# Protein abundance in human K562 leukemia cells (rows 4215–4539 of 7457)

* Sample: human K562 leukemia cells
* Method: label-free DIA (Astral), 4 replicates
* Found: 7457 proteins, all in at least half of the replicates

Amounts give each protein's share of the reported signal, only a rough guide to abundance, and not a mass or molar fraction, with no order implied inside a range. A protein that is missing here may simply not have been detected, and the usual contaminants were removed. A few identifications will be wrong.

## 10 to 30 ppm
AACS (Acetoacetyl-CoA synthetase); AAK1 (AP2-associated protein kinase 1); ABCC1 (Multidrug resistance-associated protein 1); ACP2 (Lysosomal acid phosphatase); ADGRE5 (Adhesion G protein-coupled receptor E5); AHDC1 (Transcription factor Gibbin); AKR1C1 (Aldo-keto reductase family 1 member C1); ALG2 (Alpha-1,3/1,6-mannosyltransferase ALG2); ANKRD13A (Ankyrin repeat domain-containing protein 13A); AP1AR (AP-1 complex-associated regulatory protein); APC (Adenomatous polyposis coli protein); APPL1 (DCC-interacting protein 13-alpha); ARHGAP5 (Rho GTPase-activating protein 5); ARL13B (ADP-ribosylation factor-like protein 13B); ARPC1A (Actin-related protein 2/3 complex subunit 1A); ASPM (Abnormal spindle-like microcephaly-associated protein); ASPSCR1 (Tether containing UBX domain for GLUT4); ATAD2 (ATPase family AAA domain-containing protein 2); ATG16L1 (Autophagy-related protein 16-1); ATP6V0A2 (V-type proton ATPase 116 kDa subunit a 2); ATP7A (Copper-transporting ATPase 1); ATXN7L3B (Ataxin-7-like protein 3B); AURKAIP1 (Small ribosomal subunit protein mS38); BAG5 (BAG family molecular chaperone regulator 5); BAP1 (Ubiquitin carboxyl-terminal hydrolase BAP1); BBC3 (Bcl-2-binding component 3, isoforms 1/2); C18orf21 (UPF0711 protein C18orf21); C1orf52 (UPF0690 protein C1orf52).
C2CD5 (C2 domain-containing protein 5); CACNA1E (Voltage-dependent R-type calcium channel subunit alpha-1E); CARS2 (Probable cysteine--tRNA ligase, mitochondrial); CASP9 (Caspase-9); CCDC134 (Coiled-coil domain-containing protein 134); CCDC174 (Coiled-coil domain-containing protein 174); CCDC18 (Coiled-coil domain-containing protein 18); CCDC51 (Mitochondrial potassium channel); CCHCR1 (Coiled-coil alpha-helical rod protein 1); CDC20 (Cell division cycle protein 20 homolog); CENPE (Centromere-associated protein E); CENPU (Centromere protein U); CEP72 (Centrosomal protein of 72 kDa); CHD3 (Chromodomain-helicase-DNA-binding protein 3); CHD8 (Chromodomain-helicase-DNA-binding protein 8); CHEK2 (Serine/threonine-protein kinase Chk2); CHTF18 (Chromosome transmission fidelity protein 18 homolog); CHUK (Inhibitor of nuclear factor kappa-B kinase subunit alpha); CHURC1 (Protein Churchill); CIB1 (Calcium and integrin-binding protein 1); CLK3 (Dual specificity protein kinase CLK3); CNNM3 (Metal transporter CNNM3); CNOT7 (CCR4-NOT transcription complex subunit 7); COG3 (Conserved oligomeric Golgi complex subunit 3); COMMD4 (COMM domain-containing protein 4); COMMD9 (COMM domain-containing protein 9); COQ8A (Atypical kinase COQ8A, mitochondrial); COX7A2 (Cytochrome c oxidase subunit 7A2, mitochondrial).
CPQ (Carboxypeptidase Q); CRAT (Carnitine O-acetyltransferase); CRBN (Protein cereblon); CRPPA (D-ribitol-5-phosphate cytidylyltransferase); CTDP1 (RNA polymerase II subunit A C-terminal domain phosphatase); CYBC1 (Cytochrome b-245 chaperone 1); DCAF8 (DDB1- and CUL4-associated factor 8); DDX59 (Probable ATP-dependent RNA helicase DDX59); DGUOK (Deoxyguanosine kinase, mitochondrial); DHTKD1 (2-oxoadipate dehydrogenase complex component E1); DPY19L1 (Protein C-mannosyl-transferase DPY19L1); DYNC1LI2 (Cytoplasmic dynein 1 light intermediate chain 2); DYNLRB1 (Dynein light chain roadblock-type 1); ECD (Protein ecdysoneless homolog); EEF1AKMT2 (EEF1A lysine methyltransferase 2); EIF2AK1 (Eukaryotic translation initiation factor 2-alpha kinase 1); EIF2AK4 (eIF-2-alpha kinase GCN2); ELMOD2 (ELMO domain-containing protein 2); ELP5 (Elongator complex protein 5); EPCAM (Epithelial cell adhesion molecule); ERLEC1 (Endoplasmic reticulum lectin 1); ESS2 (Splicing factor ESS-2 homolog); FAM210A (Protein FAM210A); FBXL20 (F-box/LRR-repeat protein 20); FBXO3 (F-box only protein 3); FBXO45 (F-box/SPRY domain-containing protein 1); FCHSD1 (F-BAR and double SH3 domains protein 1); FER (Tyrosine-protein kinase Fer).
FHIP2A (FHF complex subunit HOOK interacting protein 2A); FILIP1 (Filamin-A-interacting protein 1); FKBPL (FK506-binding protein-like); FN1 (Fibronectin); FNBP1 (Formin-binding protein 1); FNDC3B (Fibronectin type III domain-containing protein 3B); FPGS (Folylpolyglutamate synthase, mitochondrial); FUCA1 (Tissue alpha-L-fucosidase); GALC (Galactocerebrosidase); GEMIN8 (Gem-associated protein 8); GGA3 (ADP-ribosylation factor-binding protein GGA3); GHDC (GH3 domain-containing protein); GIT2 (ARF GTPase-activating protein GIT2); GLE1 (mRNA export factor GLE1); GLRX2 (Glutaredoxin-2, mitochondrial); GLUD2 (Glutamate dehydrogenase 2, mitochondrial); GNB4 (Guanine nucleotide-binding protein subunit beta-4); GPAT4 (Glycerol-3-phosphate acyltransferase 4); GPS2 (G protein pathway suppressor 2); GRK6 (G protein-coupled receptor kinase 6); GTF2A2 (Transcription initiation factor IIA subunit 2); GTF2H1 (General transcription factor IIH subunit 1); GTPBP2 (GTP-binding protein 2); HARS2 (Histidine--tRNA ligase, mitochondrial); HAUS8 (HAUS augmin-like complex subunit 8); HDHD2 (Haloacid dehalogenase-like hydrolase domain-containing protein 2); HDHD3 (Haloacid dehalogenase-like hydrolase domain-containing protein 3); HINT3 (Adenosine 5'-monophosphoramidase HINT3).
HMG20B (SWI/SNF-related matrix-associated actin-dependent regulator of chromatin subfamily E member 1-related); HMX3 (Homeobox protein HMX3); HSF1 (Heat shock factor protein 1); HSPA13 (Heat shock 70 kDa protein 13); IFT81 (Intraflagellar transport protein 81 homolog); INTS5 (Integrator complex subunit 5); INTS6 (Integrator complex subunit 6); IPO8 (Importin-8); IRF2BPL (Probable E3 ubiquitin-protein ligase IRF2BPL); ITCH (E3 ubiquitin-protein ligase Itchy homolog); ITPR1 (Inositol 1,4,5-trisphosphate-gated calcium channel ITPR1); ITPR3 (Inositol 1,4,5-trisphosphate-gated calcium channel ITPR3); KCTD9 (BTB/POZ domain-containing protein KCTD9); KIF20A (Kinesin-like protein KIF20A); KLC4 (Kinesin light chain 4); KLHL18 (Kelch-like protein 18); LIMD1 (LIM domain-containing protein 1); LMBRD2 (G-protein coupled receptor-associated protein LMBRD2); LPCAT2 (Lysophosphatidylcholine acyltransferase 2); LPCAT3 (Lysophospholipid acyltransferase 5); LRCH3 (DISP complex protein LRCH3); MARK3 (MAP/microtubule affinity-regulating kinase 3); MASTL (Serine/threonine-protein kinase greatwall); MBNL1 (Muscleblind-like protein 1); MCAT (Malonyl-CoA-acyl carrier protein transacylase, mitochondrial); MED14 (Mediator of RNA polymerase II transcription subunit 14); MED16 (Mediator of RNA polymerase II transcription subunit 16); MED24 (Mediator of RNA polymerase II transcription subunit 24).
MICAL2 ([F-actin]-monooxygenase MICAL2); MICALL1 (MICAL-like protein 1); MIEF1 (Mitochondrial dynamics protein MIEF1); MKLN1 (Muskelin); MOCOS (Molybdenum cofactor sulfurase); MON1B (Vacuolar fusion protein MON1 homolog B); MPHOSPH8 (M-phase phosphoprotein 8); MSH3 (DNA mismatch repair protein Msh3); MSRA (Mitochondrial peptide methionine sulfoxide reductase); MTA3 (Metastasis-associated protein MTA3); MTFR1L (Mitochondrial fission regulator 1-like); MTG1 (Mitochondrial ribosome-associated GTPase 1); MTO1 (5-taurinomethyluridine-[tRNA] synthase subunit MTO1, mitochondrial); MYADM (Myeloid-associated differentiation marker); MYL6B (Myosin light chain 6B); MYO6 (Unconventional myosin-VI); MZT2B/MZT2A (Mitotic-spindle organizing protein 2B); NAA30 (N-alpha-acetyltransferase 30); NAA35 (N-alpha-acetyltransferase 35, NatC auxiliary subunit); NAAA (N-acylethanolamine-hydrolyzing acid amidase); NACC1 (Nucleus accumbens-associated protein 1); NAP1L5 (Nucleosome assembly protein 1-like 5); NCEH1 (Neutral cholesterol ester hydrolase 1); NCK2 (Cytoplasmic protein NCK2); NDUFAF1 (Complex I intermediate-associated protein 30, mitochondrial); NECAP1 (Adaptin ear-binding coat-associated protein 1); NEK1 (Serine/threonine-protein kinase Nek1); NEPRO (Nucleolus and neural progenitor protein).
NEU1 (Sialidase-1); NEURL4 (Neuralized-like protein 4); NF1 (Neurofibromin); NFAT5 (Nuclear factor of activated T-cells 5); NFATC2 (Nuclear factor of activated T-cells, cytoplasmic 2); NFKB2 (Nuclear factor NF-kappa-B p100 subunit); NFXL1 (NF-X1-type zinc finger protein NFXL1); NKAP (NF-kappa-B-activating protein); NSL1 (Kinetochore-associated protein NSL1 homolog); NSMCE4A (Non-structural maintenance of chromosomes element 4 homolog A); NUDT15 (Nucleotide triphosphate diphosphatase NUDT15); OSTM1 (Osteopetrosis-associated transmembrane protein 1); OTUD4 (OTU domain-containing protein 4); OXNAD1 (Oxidoreductase NAD-binding domain-containing protein 1); PARG (Poly(ADP-ribose) glycohydrolase); PARP2 (Poly [ADP-ribose] polymerase 2); PARVB (Beta-parvin); PAXIP1 (PAX-interacting protein 1); PCLAF (PCNA-associated factor); PDCD2 (Programmed cell death protein 2); PEX1 (Peroxisomal ATPase PEX1); PEX16 (Peroxisomal membrane protein PEX16); PFDN1 (Prefoldin subunit 1); PHF14 (PHD finger protein 14); PI4KA (Phosphatidylinositol 4-kinase alpha); PI4KB (Phosphatidylinositol 4-kinase beta); PIBF1 (Progesterone-induced-blocking factor 1); PIK3CG (Phosphatidylinositol 4,5-bisphosphate 3-kinase catalytic subunit gamma isoform).
PIP4P2 (Type 2 phosphatidylinositol 4,5-bisphosphate 4-phosphatase); PLXNA1 (Plexin-A1); POLE4 (DNA polymerase epsilon subunit 4); POLR2M (DNA-directed RNA polymerase II subunit GRINL1A); POLR3F (DNA-directed RNA polymerase III subunit RPC6); PON2 (Serum paraoxonase/arylesterase 2); PPM1H (Protein phosphatase 1H); PPP6R2 (Serine/threonine-protein phosphatase 6 regulatory subunit 2); PPT2 (Lysosomal thioesterase PPT2); PROSER2 (Proline and serine-rich protein 2); PRTFDC1 (Phosphoribosyltransferase domain-containing protein 1); PSMC3IP (Homologous-pairing protein 2 homolog); PTGR2 (Prostaglandin reductase 2); PTPRA (Receptor-type tyrosine-protein phosphatase alpha); RAB4B (Ras-related protein Rab-4B); RAD1 (Cell cycle checkpoint protein RAD1); RANBP10 (Ran-binding protein 10); RBM19 (Probable RNA-binding protein 19); RBM45 (RNA-binding protein 45); RBPJ (Recombining binding protein suppressor of hairless); RFT1 (Man(5)GlcNAc(2)-PP-dolichol translocation protein RFT1); RILP (Rab-interacting lysosomal protein); RNF14 (E3 ubiquitin-protein ligase RNF14); RNGTT (mRNA-capping enzyme); RP2 (Protein XRP2); RPP14 (Ribonuclease P protein subunit p14); RRAGA (Ras-related GTP-binding protein A); RUFY3 (Protein RUFY3).
SASS6 (Spindle assembly abnormal protein 6 homolog); SCAMP4 (Secretory carrier-associated membrane protein 4); SCLY (Selenocysteine lyase); SEC11C (Signal peptidase complex catalytic subunit SEC11C); SETD2 (Histone-lysine N-methyltransferase SETD2); SH3BP5L (SH3 domain-binding protein 5-like); SLC11A2 (Natural resistance-associated macrophage protein 2); SLC18B1 (MFS-type transporter SLC18B1); SLC19A1 (Reduced folate transporter); SLC25A17 (Peroxisomal membrane protein PMP34); SLC25A25 (Mitochondrial adenyl nucleotide antiporter SLC25A25); SLC27A4 (Long-chain fatty acid transport protein 4); SLC30A1 (Proton-coupled zinc antiporter SLC30A1); SLC33A1 (Acetyl-coenzyme A transporter 1); SLC4A7 (Sodium bicarbonate cotransporter 3); SMG8 (Nonsense-mediated mRNA decay factor SMG8); SMG9 (Nonsense-mediated mRNA decay factor SMG9); SMIM12 (Small integral membrane protein 12); SMN1 (Survival motor neuron protein); SNX8 (Sorting nexin-8); SOCS2 (Suppressor of cytokine signaling 2); SP100 (Nuclear autoantigen Sp-100); SPART (Spartin); SPATS2L (SPATS2-like protein); SPEN (Msx2-interacting protein); SSX1 (Protein SSX1); ST6GAL1 (Beta-galactoside alpha-2,6-sialyltransferase 1); ST7 (Suppressor of tumorigenicity 7 protein).
STAG1 (Cohesin subunit SA-1); STAM2 (Signal transducing adapter molecule 2); STING1 (Stimulator of interferon genes protein); SURF2 (Surfeit locus protein 2); SYPL1 (Synaptophysin-like protein 1); SYTL4 (Synaptotagmin-like protein 4); TAF1 (Transcription initiation factor TFIID subunit 1); TAF4 (Transcription initiation factor TFIID subunit 4); TAOK2 (Serine/threonine-protein kinase TAO2); TAPBP (Tapasin); TASOR (Protein TASOR); TBC1D24 (TBC1 domain family member 24); TBC1D25 (TBC1 domain family member 25); TBC1D4 (TBC1 domain family member 4); TBC1D9B (TBC1 domain family member 9B); TCF12 (Transcription factor 12); TGS1 (Trimethylguanosine synthase); THNSL1 (Threonine synthase-like 1); TIMELESS (Protein timeless homolog); TIMM17A (Mitochondrial import inner membrane translocase subunit Tim17-A); TMEM11 (Transmembrane protein 11, mitochondrial); TMEM167A (Protein kish-A); TMEM38B (Trimeric intracellular cation channel type B); TMEM63B (Mechanosensitive cation channel TMEM63B); TMX4 (Thioredoxin-related transmembrane protein 4); TNFAIP3 (Tumor necrosis factor alpha-induced protein 3); TOLLIP (Toll-interacting protein); TOX4 (TOX high mobility group box family member 4).
TPRKB (EKC/KEOPS complex subunit TPRKB); TRIM4 (E3 ubiquitin-protein ligase TRIM4); TRIM5 (Tripartite motif-containing protein 5); TRIP12 (E3 ubiquitin-protein ligase TRIP12); TRMT10A (tRNA methyltransferase 10 homolog A); TRRAP (Transformation/transcription domain-associated protein); TRUB1 (Pseudouridylate synthase TRUB1); TRUB2 (Pseudouridylate synthase TRUB2, mitochondrial); TSPAN13 (Tetraspanin-13); TUBAL3 (Tubulin alpha chain-like 3); TUBB2B (Tubulin beta-2B chain); TUBE1 (Tubulin epsilon chain); TUBGCP4 (Gamma-tubulin complex component 4); TUT1 (Speckle targeted PIP5K1A-regulated poly(A) polymerase); TXNL4A (Thioredoxin-like protein 4A); TYW3 (tRNA wybutosine-synthesizing protein 3 homolog); UBAC2 (Ubiquitin-associated domain-containing protein 2); UBP1 (Upstream-binding protein 1); UCKL1 (Uridine-cytidine kinase-like 1); UNG (Uracil-DNA glycosylase); UXT (Protein UXT); VARS2 (Valine--tRNA ligase, mitochondrial); VPS26C (Vacuolar protein sorting-associated protein 26C); VPS37A (Vacuolar protein sorting-associated protein 37A); VPS39 (Vam6/Vps39-like protein); VPS50 (Syndetin); VRK2 (Serine/threonine-protein kinase VRK2); VTI1A (Vesicle transport through interaction with t-SNAREs homolog 1A).
VWA5A (von Willebrand factor A domain-containing protein 5A); WASHC3 (WASH complex subunit 3); WASL (Actin nucleation-promoting factor WASL); WDR13 (WD repeat-containing protein 13); WDR59 (GATOR2 complex protein WDR59); WRN (Bifunctional 3'-5' exonuclease/ATP-dependent helicase WRN); ZBTB1 (Zinc finger and BTB domain-containing protein 1); ZC3H7B (Zinc finger CCCH domain-containing protein 7B); ZFYVE19 (Abscission/NoCut checkpoint regulator); ZMYM3 (Zinc finger MYM-type protein 3); ZNF316 (Zinc finger protein 316); ZNF428 (Zinc finger protein 428); ZNF451 (E3 SUMO-protein ligase ZNF451); ZNF629 (Zinc finger protein 629); ZNF771 (Zinc finger protein 771); ZNF93 (Zinc finger protein 93); ZNRF2 (E3 ubiquitin-protein ligase ZNRF2).